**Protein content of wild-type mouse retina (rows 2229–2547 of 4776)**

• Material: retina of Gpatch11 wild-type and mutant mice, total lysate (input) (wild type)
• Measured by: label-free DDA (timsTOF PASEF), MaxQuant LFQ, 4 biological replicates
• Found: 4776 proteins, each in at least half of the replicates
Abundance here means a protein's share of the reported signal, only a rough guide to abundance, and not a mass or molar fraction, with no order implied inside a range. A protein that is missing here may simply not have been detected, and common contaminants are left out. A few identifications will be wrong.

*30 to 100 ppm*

| gene | protein name |
| --- | --- |
| 1810009A15Rik | Uncharacterized protein C11orf98 homolog |
| Aamdc | Mth938 domain-containing protein |
| Abcf1 | ATP-binding cassette sub-family F member 1 |
| Abhd10 | Palmitoyl-protein thioesterase ABHD10, mitochondrial |
| Abr | Active breakpoint cluster region-related protein |
| Acot1 | Acyl-coenzyme A thioesterase 1 |
| Adpgk | ADP-dependent glucokinase |
| Adss1 | Adenylosuccinate synthetase isozyme 1 |
| Afg3l2 | Mitochondrial inner membrane m-AAA protease component AFG3L2 |
| Agap3 | Arf-GAP with GTPase, ANK repeat and PH domain-containing protein 3 |
| Agfg1 | Arf-GAP domain and FG repeat-containing protein 1 |
| Ak2 | Adenylate kinase 2, mitochondrial |
| Ak4 | Adenylate kinase 4, mitochondrial |
| Akap8l | A-kinase anchor protein 8-like |
| Alcam | CD166 antigen |
| Ap3s1 | AP-3 complex subunit sigma-1 |
| Aqr | RNA helicase aquarius |
| Ark2n | Protein ARK2N |
| Arl2bp | ADP-ribosylation factor-like protein 2-binding protein |
| Armc1 | Armadillo repeat-containing protein 1 |
| Armc10 | Armadillo repeat-containing protein 10 |
| Arpin | Arpin |
| Asah1 | Acid ceramidase |
| Asap2 | Arf-GAP with SH3 domain, ANK repeat and PH domain-containing protein 2 |
| Ash2l | Set1/Ash2 histone methyltransferase complex subunit ASH2 |
| Atl2 | Atlastin-2 |
| Bacc1 | BPTF-associated chromatin complex component 1 |
| Bag5 | BAG family molecular chaperone regulator 5 |
| Bbs1 | BBSome complex member BBS1 |
| Bbs2 | BBSome complex member BBS2 |
| Bbs4 | BBSome complex member BBS4 |
| Bbs7 | BBSome complex member BBS7 |
| BC094435 | Uncharacterized protein |
| Bri3bp | BRI3-binding protein |
| Brsk2 | BR serine/threonine kinase 2 transcript variant 5 |
| Bsn | Protein bassoon |
| Cabp4 | Calcium-binding protein 4 |
| Cacna2d1 | Voltage-dependent calcium channel subunit alpha-2/delta-1 |
| Cad | Multifunctional protein CAD |
| Cap2 | Adenylyl cyclase-associated protein 2 |
| Capn2 | Calpain-2 catalytic subunit |
| Capns1 | Calpain small subunit 1 |
| Cars1 | Cysteine--tRNA ligase, cytoplasmic |
| Casp3 | Caspase-3 |
| Cbx8 | Chromobox protein homolog 8 |
| Ccdc47 | PAT complex subunit CCDC47 |
| Cd151 | CD151 antigen |
| Cdc23 | Cell division cycle protein 23 homolog |
| Cdc73 | Parafibromin |
| Chchd6 | MICOS complex subunit Mic25 |
| Clasp1 | CLIP-associating protein 1 |
| Clns1a | Methylosome subunit pICln |
| Clptm1 | Putative lipid scramblase CLPTM1 |
| Cmtr1 | Cap-specific mRNA (nucleoside-2'-O-)-methyltransferase 1 |
| Cnp | 2',3'-cyclic-nucleotide 3'-phosphodiesterase |
| Cnpy3 | Protein canopy homolog 3 |
| Cntfr | Ciliary neurotrophic factor receptor subunit alpha |
| Cntnap1 | Contactin-associated protein 1 |
| Col18a1 | Collagen alpha-1(XVIII) chain |
| Cops7b | COP9 signalosome complex subunit 7b |
| Cox15 | Heme A synthase COX15 |
| Cpe | Carboxypeptidase E |
| Cpne1 | Copine-1 |
| Cpne3 | Copine-3 |
| Cpne6 | Copine-6 |
| Cpped1 | Serine/threonine-protein phosphatase CPPED1 |
| Cpsf1 | Cleavage and polyadenylation specificity factor subunit 1 |
| Cst3 | Cystatin-C |
| Cstf1 | Cleavage stimulation factor subunit 1 |
| Ctnnd1 | Catenin delta-1 |
| Ctnnd2 | Catenin delta-2 |
| Ctr9 | RNA polymerase-associated protein CTR9 homolog |
| Cwf19l1 | CWF19-like protein 1 |
| Cyb5a | Cytochrome b5 |
| Dguok | Deoxyguanosine kinase, mitochondrial |
| Dhx36 | ATP-dependent DNA/RNA helicase DHX36 |
| Dnajb1 | DnaJ homolog subfamily B member 1 |
| Dnajb4 | DnaJ homolog subfamily B member 4 |
| Dnajc24 | DnaJ homolog subfamily C member 24 |
| Dyrk1a | Dual specificity tyrosine-phosphorylation-regulated kinase 1A |
| Echdc1 | Ethylmalonyl-CoA decarboxylase |
| Ehd1 | EH domain-containing protein 1 |
| Elavl4 | ELAV-like protein 4 |
| Elovl4 | Very long chain fatty acid elongase 4 |
| Emb | Embigin |
| Emc3 | ER membrane protein complex subunit 3 |
| Emc4 | ER membrane protein complex subunit 4 |
| Eml3 | Echinoderm microtubule-associated protein-like 3 |
| Endog | Endonuclease G, mitochondrial |
| Ephb2 | Ephrin type-B receptor 2 |
| Ermp1 | Endoplasmic reticulum metallopeptidase 1 |
| Exoc5 | Exocyst complex component 5 |
| Extl2 | Exostosin-like 2 |
| Fam177a1 | Protein FAM177A1 |
| Fam32a | Protein FAM32A |
| Farp1 | FERM, ARHGEF and pleckstrin domain-containing protein 1 |
| Fbxl16 | F-box/LRR-repeat protein 16 |
| Fech | Ferrochelatase, mitochondrial |
| Fkbp5 | Peptidyl-prolyl cis-trans isomerase FKBP5 |
| Fn3k | Fructosamine-3-kinase |
| Frmd5 | FERM domain-containing protein 5 |
| Fubp3 | Far upstream element (FUSE) binding protein 3 |
| Gabarapl2 | Gamma-aminobutyric acid receptor-associated protein-like 2 |
| Gabpa | GA-binding protein alpha chain |
| Gatd1 | Glutamine amidotransferase-like class 1 domain-containing protein 1 |
| Gbf1 | Golgi-specific brefeldin A-resistance guanine nucleotide exchange factor 1 |
| Gca | Grancalcin |
| Get4 | Golgi to ER traffic protein 4 homolog |
| Gmppb | Mannose-1-phosphate guanylyltransferase catalytic subunit beta |
| Golga2 | Golgin subfamily A member 2 |
| Golgb1 | Golgin B1 |
| Gpd2 | Glycerol-3-phosphate dehydrogenase, mitochondrial |
| Gstm7 | Glutathione S-transferase |
| Gstt2 | Glutathione S-transferase theta-2 |
| Gtf2f2 | General transcription factor IIF subunit 2 |
| Hdac6 | Protein deacetylase HDAC6 |
| Hikeshi | Protein Hikeshi |
| Hkdc1 | Hexokinase HKDC1 |
| Hpf1 | Histone PARylation factor 1 |
| Hscb | Iron-sulfur cluster co-chaperone protein HscB |
| Hsd17b8 | (3R)-3-hydroxyacyl-CoA dehydrogenase |
| Htra2 | Serine protease HTRA2, mitochondrial |
| Iba57 | Iron-sulfur cluster assembly factor IBA57, mitochondrial |
| Ilkap | Integrin-linked kinase-associated serine/threonine phosphatase 2C |
| Ipo9 | Importin-9 |
| Iws1 | Protein IWS1 homolog |
| Kpna6 | Importin subunit alpha-7 |
| L1cam | Neural cell adhesion molecule L1 |
| Lamtor1 | Ragulator complex protein LAMTOR1 |
| Larp7 | La-related protein 7 |
| Leo1 | RNA polymerase-associated protein LEO1 |
| Llgl2 | LLGL scribble cell polarity complex component 2 |
| Lpgat1 | Acyl-CoA:lysophosphatidylglycerol acyltransferase 1 |
| Lrba | Lipopolysaccharide-responsive and beige-like anchor protein |
| Map1s | Microtubule-associated protein 1S |
| Mapk10 | Mitogen-activated protein kinase 10 |
| Mark2 | Serine/threonine-protein kinase MARK2 |
| Mbnl2 | Muscleblind-like protein 2 |
| Mboat7 | Membrane-bound acylglycerophosphatidylinositol O-acyltransferase MBOAT7 |
| Memo1 | Protein MEMO1 |
| Mfap1b/Mfap1a | Microfibrillar-associated protein 1B |
| Mia3 | Transport and Golgi organization protein 1 homolog |
| Mien1 | Migration and invasion enhancer 1 |
| Mmgt1 | ER membrane protein complex subunit 5 |
| Morf4l1 | Mortality factor 4-like protein 1 |
| Mpp1 | 55 kDa erythrocyte membrane protein |
| Mprip | Myosin phosphatase Rho-interacting protein |
| Mrps35 | Small ribosomal subunit protein mS35 |
| Mrrf | Ribosome-recycling factor, mitochondrial |
| Msra | Mitochondrial peptide methionine sulfoxide reductase |
| Mylk | Myosin light chain kinase, smooth muscle |
| Naa15 | N-alpha-acetyltransferase 15, NatA auxiliary subunit |
| Nasp | Nuclear autoantigenic sperm protein |
| Nbea | Neurobeachin |
| Ncstn | Nicastrin |
| Ndufa3 | NADH dehydrogenase [ubiquinone] 1 alpha subcomplex subunit 3 |
| Necab1 | N-terminal EF-hand calcium-binding protein 1 |
| Nemf | Ribosome quality control complex subunit NEMF |
| Nhp2 | H/ACA ribonucleoprotein complex subunit 2 |
| Nipsnap3b | Protein NipSnap homolog 3B |
| Nt5c3a | Cytosolic 5'-nucleotidase 3A |
| Nt5dc2 | 5'-nucleotidase domain containing 2 |
| Nucb2 | Nucleobindin-2 |
| Nudt16l1 | Tudor-interacting repair regulator protein |
| Nudt5 | ADP-sugar pyrophosphatase |
| Nup107 | Nuclear pore complex protein Nup107 |
| Nup133 | Nuclear pore complex protein Nup133 |
| Nup155 | Nuclear pore complex protein Nup155 |
| Nup35 | Nucleoporin NUP35 |
| Nup58 | Nucleoporin p58/p45 |
| Oplah | 5-oxoprolinase |
| Optn | Optineurin |
| Ormdl2 | ORM1-like protein 2 |
| Osbp2 | Oxysterol-binding protein 2 |
| Pank4 | 4'-phosphopantetheine phosphatase |
| Pcf11 | Pre-mRNA cleavage complex 2 protein Pcf11 |
| Pck2 | Phosphoenolpyruvate carboxykinase [GTP], mitochondrial |
| Pde4d | 3',5'-cyclic-AMP phosphodiesterase 4D |
| Pdxdc1 | Pyridoxal-dependent decarboxylase domain-containing protein 1 |
| Pepd | Xaa-Pro dipeptidase |
| Phgdh | D-3-phosphoglycerate dehydrogenase |
| Pin4 | Peptidyl-prolyl cis-trans isomerase NIMA-interacting 4 |
| Pitpnm3 | Membrane-associated phosphatidylinositol transfer protein 3 |
| Pkd2l1 | Polycystin-2-like protein 1 |
| Plaa | Phospholipase A-2-activating protein |
| Plcb4 | Phosphoinositide phospholipase C |
| Pld3 | 5'-3' exonuclease PLD3 |
| Plpbp | Pyridoxal phosphate homeostasis protein |
| Pmm2 | Phosphomannomutase 2 |
| Pmpca | Mitochondrial-processing peptidase subunit alpha |
| Pnkp | Bifunctional polynucleotide phosphatase/kinase |
| Pofut2 | GDP-fucose protein O-fucosyltransferase 2 |
| Polr2g | DNA-directed RNA polymerase II subunit RPB7 |
| Ppie | Peptidyl-prolyl cis-trans isomerase E |
| Ppil4 | Peptidyl-prolyl cis-trans isomerase-like 4 |
| Ppp1r11 | E3 ubiquitin-protein ligase PPP1R11 |
| Ppp1r9b | Neurabin-2 |
| Ppp4c | Serine/threonine-protein phosphatase 4 catalytic subunit |
| Ppp6c | Serine/threonine-protein phosphatase 6 catalytic subunit |
| Prcc | Papillary Renal Cell carcinoma (Translocation-associated) |
| Preb | Guanine nucleotide-exchange factor SEC12 |
| Prepl | Prolyl endopeptidase-like |
| Prkag1 | 5'-AMP-activated protein kinase subunit gamma-1 |
| Prmt8 | Protein arginine N-methyltransferase 8 |
| Prox1 | Prospero homeobox protein 1 |
| Psme2 | Proteasome activator complex subunit 2 |
| Ptar1 | Protein prenyltransferase alpha subunit repeat containing 1 |
| Ptdss2 | Phosphatidylserine synthase 2 |
| Ptpn2 | Tyrosine-protein phosphatase non-receptor type 2 |
| Ptprd | Receptor-type tyrosine-protein phosphatase delta |
| Pts | 6-pyruvoyl tetrahydrobiopterin synthase |
| Q91V76 | Ester hydrolase C11orf54 homolog |
| Rab11fip5 | Rab11 family-interacting protein 5 |
| Rab28 | Ras-related protein Rab-28 |
| Rab2b | Ras-related protein Rab-2B |
| Rab4b | Ras-related protein Rab-4B |
| Rab8b | Ras-related protein Rab-8B |
| Rabep1 | Rab GTPase-binding effector protein 1 |
| Rabgap1 | Rab GTPase-activating protein 1 |
| Raph1 | Ras association (RalGDS/AF-6) and pleckstrin homology domains 1 |
| Rbm10 | RNA-binding protein 10 |
| Rdh11 | Retinol dehydrogenase 11 |
| Rgs7 | Regulator of G-protein signaling 7 |
| Rims1 | Regulating synaptic membrane exocytosis protein 1 |
| Rp2 | Protein XRP2 |
| Rpa2 | Replication protein A 32 kDa subunit |
| Rprd1a | Regulation of nuclear pre-mRNA domain-containing protein 1A |
| Rraga/Rragb | Ras-related GTP-binding protein A |
| Rragc | Ras-related GTP-binding protein C |
| Rrbp1 | Ribosome-binding protein 1 |
| Rrp36 | Ribosomal RNA processing protein 36 homolog |
| Rsl1d1 | Ribosomal L1 domain-containing protein 1 |
| Samd7 | Sterile alpha motif domain-containing protein 7 |
| Scamp3 | Secretory carrier-associated membrane protein 3 |
| Scrib | Protein scribble homolog |
| Scrn3 | Secernin-3 |
| Sec23ip | SEC23-interacting protein |
| Sec62 | Translocation protein SEC62 |
| Serpina1d/Serpina1c/Serpina1b/… | Alpha-1-antitrypsin 1-4 |
| Sgtb | Small glutamine-rich tetratricopeptide repeat-containing protein beta |
| Sh3gl1 | Endophilin-A2 |
| Shoc2 | Leucine-rich repeat protein SHOC-2 |
| Skic8 | Superkiller complex protein 8 |
| Slc25a33 | Solute carrier family 25 member 33 |
| Slc27a4 | Long-chain fatty acid transport protein 4 |
| Slc30a9 | Proton-coupled zinc antiporter SLC30A9, mitochondrial |
| Slc6a17 | Sodium-dependent neutral amino acid transporter SLC6A17 |
| Slc7a14 | Solute carrier family 7 member 14 |
| Smarca2 | SWI/SNF-related matrix-associated actin-dependent regulator of chromatin subfamily A member 2 |
| Smpd2 | Sphingomyelin phosphodiesterase 2 |
| Smug1 | Single-strand selective monofunctional uracil DNA glycosylase |
| Sntb2 | Beta-2-syntrophin |
| Sorbs2 | Sorbin and SH3 domain-containing protein 2 |
| Sorcs2 | VPS10 domain-containing receptor SorCS2 |
| Sord | Sorbitol dehydrogenase |
| Spag9 | C-Jun-amino-terminal kinase-interacting protein 4 |
| Srcin1 | SRC kinase signaling inhibitor 1 |
| Srgap3 | SLIT-ROBO Rho GTPase-activating protein 3 |
| Srp68 | Signal recognition particle subunit SRP68 |
| Srpk2 | SRSF protein kinase 2 |
| Steep1 | STING ER exit protein |
| Strn3 | Striatin-3 |
| Stt3a | Dolichyl-diphosphooligosaccharide--protein glycosyltransferase subunit STT3A |
| Sumo3 | Small ubiquitin-related modifier 3 |
| Supt4h1b/Supt4h1a | Transcription elongation factor SPT4-B |
| Sympk | Symplekin |
| Taf6 | Transcription initiation factor TFIID subunit 6 |
| Tars3 | Threonine--tRNA ligase 2, cytoplasmic |
| Tbca | Tubulin-specific chaperone A |
| Tbl1x | F-box-like/WD repeat-containing protein TBL1X |
| Tbl2 | Transducin beta-like protein 2 |
| Tecpr1 | Tectonin beta-propeller repeat-containing protein 1 |
| Terf2 | Telomeric repeat-binding factor 2 |
| Terf2ip | Telomeric repeat-binding factor 2-interacting protein 1 |
| Tfam | Transcription factor A, mitochondrial |
| Thoc2 | THO complex subunit 2 |
| Thoc5 | THO complex subunit 5 homolog |
| Thoc6 | THO complex subunit 6 homolog |
| Thoc7 | THO complex subunit 7 homolog |
| Timm23 | Mitochondrial import inner membrane translocase subunit Tim23 |
| Tiprl | TIP41-like protein |
| Tjp1 | Tight junction protein 1 |
| Tln1 | Talin-1 |
| Tm9sf4 | Transmembrane 9 superfamily member 4 |
| Tmcc2 | Transmembrane and coiled-coil domains protein 2 |
| Tmem167a | Protein kish-A |
| Tmem201 | Transmembrane protein 201 |
| Tmsb15l | Thymosin beta 15b like |
| Tnfaip3 | Tumor necrosis factor alpha-induced protein 3 |
| Tpm4 | Tropomyosin alpha-4 chain |
| Trappc1 | Trafficking protein particle complex subunit 1 |
| Trappc11 | Trafficking protein particle complex subunit 11 |
| Trappc8 | Trafficking protein particle complex 8 |
| Trim3 | Tripartite motif-containing protein 3 |
| Ttr | Transthyretin |
| Tub | Tubby protein |
| Txnl4a | Thioredoxin-like protein 4A |
| Ubap2l | Ubiquitin-associated protein 2-like |
| Ubxn4 | UBX domain-containing protein 4 |
| Ubxn6 | UBX domain-containing protein 6 |
| Uckl1 | Uridine-cytidine kinase-like 1 |
| Usp12 | Ubiquitin carboxyl-terminal hydrolase 12 |
| Usp4 | Ubiquitin carboxyl-terminal hydrolase 4 |
| Vps36 | Vacuolar protein-sorting-associated protein 36 |
| Vps45 | Vacuolar protein sorting-associated protein 45 |
| Vps51 | Vacuolar protein sorting-associated protein 51 homolog |
| Vps8 | Vacuolar protein sorting-associated protein 8 homolog |
| Vwa5a | von Willebrand factor A domain-containing protein 5A |
| Wasf3 | Actin-binding protein WASF3 |
| Wdfy1 | WD repeat and FYVE domain-containing protein 1 |
| Wdfy3 | WD repeat and FYVE domain-containing protein 3 |
| Wdr11 | WD repeat-containing protein 11 |
| Wdr48 | WD repeat-containing protein 48 |
| Wipi2 | WD repeat domain phosphoinositide-interacting protein 2 |
| Yif1b | Protein YIF1B |
| Ythdf2 | YTH domain-containing family protein 2 |
| Zc3h11a | Zinc finger CCCH domain-containing protein 11A |
| Zcchc8 | Zinc finger CCHC domain-containing protein 8 |
| Zranb2 | Zinc finger Ran-binding domain-containing protein 2 |